== Alpha-L-arabinofuranosidase 2 (ASD2), Arabidopsis thaliana ==

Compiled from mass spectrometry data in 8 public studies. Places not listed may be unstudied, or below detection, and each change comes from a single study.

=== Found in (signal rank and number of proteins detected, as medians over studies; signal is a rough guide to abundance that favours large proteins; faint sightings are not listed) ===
* dry seed [rank 760 of 2800 (1 study)]
* seed [rank 800 of 1400 (3 studies, 590 to 1300)]
* seedling [rank 3000 of 5000 (3 studies, 2000 to 4300)]

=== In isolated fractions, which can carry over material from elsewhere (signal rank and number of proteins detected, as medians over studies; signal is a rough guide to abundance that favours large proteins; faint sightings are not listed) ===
* seed, polysomes [rank 1000 of 5300 (1 study)]
* seed, monosomes [rank 1500 of 6300 (1 study)]

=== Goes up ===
* Cvi-0 vs Col-0, imbibed seeds, monosomal fraction — seeds of Arabidopsis thaliana accession Cvi-0 vs seeds of Arabidopsis thaliana accession Col-0 — 1.8× (n=3)

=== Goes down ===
* 48 h vs 26 h after imbibition — seeds of Arabidopsis thaliana Col-0 — 2.1× (n=3)